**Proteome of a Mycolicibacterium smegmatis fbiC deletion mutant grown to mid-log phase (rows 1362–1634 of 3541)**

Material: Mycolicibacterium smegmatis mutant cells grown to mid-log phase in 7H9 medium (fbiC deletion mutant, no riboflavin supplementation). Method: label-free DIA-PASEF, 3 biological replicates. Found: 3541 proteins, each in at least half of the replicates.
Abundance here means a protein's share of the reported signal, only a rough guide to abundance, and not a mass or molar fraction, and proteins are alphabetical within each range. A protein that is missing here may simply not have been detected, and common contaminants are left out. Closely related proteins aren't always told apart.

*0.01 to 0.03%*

| Id | Name |
| --- | --- |
| aceA | isocitrate lyase |
| ackA | Acetate kinase |
| aftA | Galactan 5-O-arabinofuranosyltransferase |
| aroQ | 3-dehydroquinate dehydratase, type II |
| arsC | arsenate reductase |
| cdd | cytidine deaminase |
| cmk | cytidylate kinase |
| coaX | Type III pantothenate kinase |
| cobB | cobyrinic Acid a,c-diamide synthase |
| cpfC | Coproporphyrin III ferrochelatase |
| cysNC | sulfate adenylytransferase, large subunit/adenylylsulfate kinase |
| def | Peptide deformylase |
| deoC | deoxyribose-phosphate aldolase |
| derI2 | D-erythrulose-4-phosphate isomerase 2 |
| derK | D-erythrulose kinase |
| dgt | Deoxyguanosinetriphosphate triphosphohydrolase-like protein |
| dnaG | DNA primase |
| eccC1a | ftsk/spoiiie family protein |
| folA | dihydrofolate reductase |
| folP | dihydropteroate synthase |
| htpX | Protease HtpX homolog |
| lepB | signal peptidase I |
| lexA | LexA repressor |
| lipB | Octanoyltransferase |
| lpqB | Lipoprotein LpqB |
| mimR | Propane 2-monooxygenase operon transcriptional activator MimR |
| mshA | D-inositol 3-phosphate glycosyltransferase |
| MSMEG_0092 | probable transcriptional regulatory protein |
| MSMEG_0098 | methyltransferase |
| MSMEG_0135 | virulence factor Mce family protein |
| MSMEG_0139 | mce-family protein mce1f |
| MSMEG_0146 | mosc domain protein |
| MSMEG_0194 | serine esterase, cutinase family protein |
| MSMEG_0203 | IS1096, tnpR protein |
| MSMEG_0238 | O-acetylhomoserine/O-acetylserine sulfhydrylase |
| MSMEG_0240 | Uncharacterized protein |
| MSMEG_0269 | 3-oxoacyl-[acyl-carrier-protein] reductase |
| MSMEG_0271 | BMC circularly permuted domain-containing protein |
| MSMEG_0276 | aldehyde-alcohol dehydrogenase |
| MSMEG_0369 | DUF4194 domain-containing protein |
| MSMEG_0422 | Transferase |
| MSMEG_0480 | transcriptional regulator, GntR family protein |
| MSMEG_0491 | transcriptional regulator, LacI family protein |
| MSMEG_0502 | Glucosidase |
| MSMEG_0505 | probable sugar ABC transporter, substrate-binding protein, putative |
| MSMEG_0542 | antar domain protein |
| MSMEG_0595 | glycolate oxidase |
| MSMEG_0717 | aldose 1-epimerase subfamily protein |
| MSMEG_0743 | xanthine dehydrogenase |
| MSMEG_0750 | membrane protein |
| MSMEG_0758 | Peptidase M50 |
| MSMEG_0763 | antibiotic transporter |
| MSMEG_0790 | hydrolase, NUDIX family protein |
| MSMEG_0887 | Chorismate synthase |
| MSMEG_0915 | polyphosphate kinase 2 superfamily protein |
| MSMEG_0916 | transcriptional regulator, TetR family protein |
| MSMEG_0917 | Transmembrane protein |
| MSMEG_0929 | ErfK/YbiS/YcfS/YnhG family protein |
| MSMEG_0938 | DUF3109 family protein |
| MSMEG_0944 | DNA binding domain, excisionase family protein |
| MSMEG_0946 | NAD dependent epimerase/dehydratase family protein |
| MSMEG_1013 | ATP-binding protein |
| MSMEG_1062 | O-succinylbenzoic acid--CoA ligase |
| MSMEG_1180 | N-carbamoyl-L-amino acid hydrolase |
| MSMEG_1188 | DUF7159 domain-containing protein |
| MSMEG_1191 | DUF5652 domain-containing protein |
| MSMEG_1210 | HTH OST-type domain-containing protein |
| MSMEG_1247 | DUF3320 domain-containing protein |
| MSMEG_1252 | DNA helicase |
| MSMEG_1352 | hydrolase, alpha/beta fold family protein |
| MSMEG_1382 | MmpL5 protein |
| MSMEG_1397 | transcriptional regulator, TetR family protein |
| MSMEG_1480 | Putative S-adenosyl-L-methionine-dependent methyltransferase MSMEG_1480/MSMEI_1444 |
| MSMEG_1483 | preprotein translocase, SecY subunit |
| MSMEG_1497 | acyl-CoA dehydrogenase family protein member 8 |
| MSMEG_1529 | serine esterase, cutinase family protein |
| MSMEG_1546 | coenzyme B12-dependent glycerol dehydrogenase small subunit |
| MSMEG_1578 | peptidase M22, glycoprotease |
| MSMEG_1611 | transcriptional regulator, TetR family protein, putative |
| MSMEG_1712 | ABC transporter periplasmic-binding protein YtfQ |
| MSMEG_1808 | Fe-S metabolism associated SufE |
| MSMEG_1823 | TIGR03089 family protein |
| MSMEG_1832 | Exonuclease |
| MSMEG_1835 | TobH protein |
| MSMEG_1873 | thymidylate kinase |
| MSMEG_1882 | acyltransferase, ws/dgat/mgat subfamily protein |
| MSMEG_1945 | ion channel membrane protein |
| MSMEG_1991 | isovaleryl-CoA dehydrogenase |
| MSMEG_2025 | putative IclR family protein transcriptional regulator |
| MSMEG_2038 | monooxygenase, flavin-binding family protein |
| MSMEG_2042 | phosphotransferase enzyme family protein |
| MSMEG_2073 | CAIB/BAIF family protein |
| MSMEG_2111 | Secreted chorismate mutase |
| MSMEG_2122 | dihydroxyacetone kinase, L subunit |
| MSMEG_2130 | putative acyl-CoA dehydrogenase |
| MSMEG_2153 | transcriptional regulator, TetR family protein |
| MSMEG_2207 | beta-ketothiolase |
| MSMEG_2267 | tetratricopeptide repeat domain protein |
| MSMEG_2268 | Rieske domain-containing protein |
| MSMEG_2357 | cysteine desulfurase |
| MSMEG_2360 | 4-coumarate:CoA ligase |
| MSMEG_2377 | P49 protein |
| MSMEG_2397 | transcriptional regulatory protein, AsnC family protein |
| MSMEG_2434 | SnoaL-like domain-containing protein |
| MSMEG_2444 | dienelactone hydrolase family protein |
| MSMEG_2522 | efflux ABC transporter, permease protein |
| MSMEG_2524 | ABC transporter, ATP-binding protein |
| MSMEG_2595 | gamma-glutamylisopropylamide synthetase |
| MSMEG_2598 | short chain dehydrogenase |
| MSMEG_2630 | DHH family protein |
| MSMEG_2650 | acyl-CoA dehydrogenase |
| MSMEG_2668 | Transmembrane protein |
| MSMEG_2736 | GTP-binding protein |
| MSMEG_2738 | biotin sulfoxide reductase |
| MSMEG_2787 | putative riboflavin biosynthesis protein RibD |
| MSMEG_2929 | thioesterase family protein |
| MSMEG_2932 | HIT family protein hydrolase |
| MSMEG_2936 | hydrolase, nudix family protein |
| MSMEG_3019 | Zinc-ribbon domain-containing protein |
| MSMEG_3021 | AAA ATPase, central region |
| MSMEG_3031 | shikimate kinase |
| MSMEG_3041 | thiopurine S-methyltransferase (tpmt) superfamily protein |
| MSMEG_3045 | integral membrane protein |
| MSMEG_3051 | guanylate kinase |
| MSMEG_3074 | Low molecular weight protein antigen 6 PH domain-containing protein |
| MSMEG_3111 | extracellular solute-binding protein, family protein 1 |
| MSMEG_3153 | Uncharacterized protein |
| MSMEG_3154 | membrane protein implicated in regulation of membrane protease activity |
| MSMEG_3228 | acyl-CoA thioesterase II |
| MSMEG_3240 | DNA-binding response regulator, LuxR family protein |
| MSMEG_3328 | Uncharacterized protein |
| MSMEG_3363 | regulatory protein, TetR |
| MSMEG_3376 | beta-lactamase |
| MSMEG_3396 | transcriptional regulator, IclR family protein |
| MSMEG_3407 | epoxide hydrolase |
| MSMEG_3478 | tena/thi-4 family protein |
| MSMEG_3496 | MmpL4 protein |
| MSMEG_3500 | Peroxide stress protein YaaA |
| MSMEG_3506 | putative amino acid decarboxylase, Pyridoxal-dependent protein |
| MSMEG_3534 | 4-hydroxybenzoyl-CoA thioesterase |
| MSMEG_3576 | alpha-amylase 3 |
| MSMEG_3602 | ribose transport ATP-binding protein RbsA |
| MSMEG_3644 | transcriptional regulator, MerR family protein |
| MSMEG_3645 | BFN domain-containing protein |
| MSMEG_3651 | membrane associated protein |
| MSMEG_3656 | ABC transporter, permease/ATP-binding protein |
| MSMEG_3657 | succinate dehydrogenase |
| MSMEG_3704 | 3-alpha-hydroxysteroid dehydrogenase |
| MSMEG_3751 | hemolysin A |
| MSMEG_3806 | Winged helix DNA-binding domain-containing protein |
| MSMEG_3861 | amidohydrolase 3 |
| MSMEG_3879 | short chain dehydrogenase |
| MSMEG_3933 | diacylglycerol O-acyltransferase |
| MSMEG_4196 | LppL protein |
| MSMEG_4241 | possible conserved integral membrane protein |
| MSMEG_4248 | 1-acylglycerol-3-phosphate O-acyltransferase |
| MSMEG_4282 | Uncharacterized protein |
| MSMEG_4288 | integral membrane protein |
| MSMEG_4307 | GTP cyclohydrolase 1 type 2 homolog |
| MSMEG_4330 | short chain dehydrogenase |
| MSMEG_4351 | putative oxidoreductase YjgI |
| MSMEG_4394 | LysR family protein transcriptional regulatory protein |
| MSMEG_4399 | Mucin |
| MSMEG_4470 | ABC transporter |
| MSMEG_4475 | LppP protein |
| MSMEG_4515 | putative non-ribosomal peptide synthetase |
| MSMEG_4537 | major membrane protein I |
| MSMEG_4553 | GAF domain, putative |
| MSMEG_4572 | DNA polymerase III, delta subunit |
| MSMEG_4579 | phosphoglycerate mutase family protein |
| MSMEG_4580 | conserved domain protein |
| MSMEG_4641 | salicylate hydroxylase |
| MSMEG_4647 | carbohydrate kinase, PfkB, putative |
| MSMEG_4684 | ribose 5-phosphate isomerase |
| MSMEG_4686 | putative oxidoreductase YdbC |
| MSMEG_4696 | alpha-amylase family protein |
| MSMEG_4715 | acyl-CoA dehydrogenase |
| MSMEG_4739 | Methyltransferase |
| MSMEG_4762 | ABC transporter binding protein |
| MSMEG_4906 | ThiS family protein |
| MSMEG_4917 | tetratricopeptide repeat domain protein |
| MSMEG_4971 | oxidoreductase |
| MSMEG_4974 | rrf2 family protein (putative transcriptional regulator) |
| MSMEG_4977 | 3'(2'),5'-bisphosphate nucleotidase, putative |
| MSMEG_5009 | ABC transporter |
| MSMEG_5066 | integral membrane protein |
| MSMEG_5083 | DivIVA domain-containing protein |
| MSMEG_5124 | 2,4-dienoyl-coA reductase |
| MSMEG_5156 | base excision DNA repair protein, HhH-GPD family protein |
| MSMEG_5198 | carnitinyl-CoA dehydratase |
| MSMEG_5209 | hydrolase, alpha/beta fold family protein |
| MSMEG_5213 | Guanylate cyclase |
| MSMEG_5215 | Deazaflavin-dependent nitroreductase family protein |
| MSMEG_5228 | 3-beta hydroxysteroid dehydrogenase/isomerase family protein |
| MSMEG_5238 | DUF4245 domain-containing protein |
| MSMEG_5267 | glutaryl-CoA dehydrogenase |
| MSMEG_5272 | conserved exported protein |
| MSMEG_5285 | phospholipase, patatin family protein |
| MSMEG_5302 | aerobic C4-dicarboxylate transport protein |
| MSMEG_5307 | TetR-family protein transcriptional regulator |
| MSMEG_5330 | SIS domain protein |
| MSMEG_5412 | immunogenic protein MPT63 |
| MSMEG_5440 | deoxyribonuclease |
| MSMEG_5443 | dehydrogenase |
| MSMEG_5486 | peptidase S1 and S6, chymotrypsin/Hap |
| MSMEG_5507 | Uncharacterized protein |
| MSMEG_5544 | oxidoreductase, short chain dehydrogenase/reductase family protein |
| MSMEG_5593 | pyruvate dehydrogenase |
| MSMEG_5638 | metallo-beta-lactamase family protein |
| MSMEG_5694 | DUF2771 domain-containing protein |
| MSMEG_5695 | glutathione S-transferase |
| MSMEG_5771 | Uncharacterized protein |
| MSMEG_5802 | oxidoreductase, short chain dehydrogenase/reductase family protein |
| MSMEG_5834 | metallo-beta-lactamase superfamily protein |
| MSMEG_5858 | 3-oxoacyl-[acyl-carrier-protein] reductase |
| MSMEG_5870 | sensor histidine kinase PhoR |
| MSMEG_5871 | HIT family protein |
| MSMEG_5885 | short chain dehydrogenase |
| MSMEG_5967 | glucose-methanol-choline oxidoreductase |
| MSMEG_6024 | acetoacetyl-CoA synthase |
| MSMEG_6071 | metallo-beta-lactamase superfamily protein |
| MSMEG_6112 | Hydrolase |
| MSMEG_6126 | D-isomer specific 2-hydroxyacid dehydrogenase |
| MSMEG_6141 | N-acyl-D-glutamate amidohydrolase |
| MSMEG_6153 | DNA polymerase III subunit delta |
| MSMEG_6183 | serine protease |
| MSMEG_6184 | hydrolase, alpha/beta fold family protein |
| MSMEG_6201 | Transglycosylase |
| MSMEG_6208 | palmitoyl-CoA hydrolase |
| MSMEG_6258 | nitroreductase family protein |
| MSMEG_6278 | metallo-beta-lactamase superfamily protein, putative |
| MSMEG_6280 | Nucleoid-associated protein MSMEG_6280 |
| MSMEG_6312 | cytochrome P450 107B1 |
| MSMEG_6399 | antigen 85-C |
| MSMEG_6451 | transcriptional regulator, ArsR family protein |
| MSMEG_6464 | Thioesterase domain-containing protein |
| MSMEG_6542 | B12 binding domain protein |
| MSMEG_6575 | beta-lactamase |
| MSMEG_6584 | acyl-CoA dehydrogenase |
| MSMEG_6636 | [Mn] superoxide dismutase |
| MSMEG_6661 | O-methyltransferase, putative |
| MSMEG_6779 | Mycothiol-dependent maleylpyruvate isomerase metal-binding domain-containing protein |
| MSMEG_6875 | endoribonuclease L-PSP family protein |
| MSMEG_6911 | ABC transporter, ATP-binding protein GluA |
| MSMEG_6926 | tRNA adenylyltransferase |
| MSMEG_6935 | N-acetylmuramoyl-L-alanine amidase |
| MSMEG_6941 | R3H domain-containing protein |
| murI | Glutamate racemase |
| nagA | N-acetylglucosamine-6-phosphate deacetylase |
| nucS | Endonuclease NucS |
| obg | GTPase Obg |
| pcrA | ATP-dependent DNA helicase PcrA |
| pdtaS | Sensor histidine kinase PdtaS |
| prfC | peptide chain release factor 3 |
| pstB | Phosphate import ATP-binding protein PstB |
| purS | phosphoribosylformylglycinamidine synthase, PurS protein |
| rdgB | non-canonical purine NTP pyrophosphatase, RdgB/HAM1 family protein |
| recF | DNA replication and repair protein RecF |
| relA | GTP pyrophosphokinase |
| ribD | riboflavin biosynthesis protein RibD |
| ribF | riboflavin biosynthesis protein RibF |
| rlmN | Probable dual-specificity RNA methyltransferase RlmN |
| rmlA | Glucose-1-phosphate thymidylyltransferase |
| ruvB | Holliday junction branch migration complex subunit RuvB |
| saeB | Putative ESX-1 scaffolding and assembly protein SaeB |
| sdaA | L-serine ammonia-lyase |
| selA | L-seryl-tRNA selenium transferase |
| sepF | Cell division protein SepF |
| trx | thioredoxin |
| ureG | urease accessory protein UreG |
| xseA | exodeoxyribonuclease VII, large subunit |
| xth | exodeoxyribonuclease III |
| zwf | Glucose-6-phosphate 1-dehydrogenase |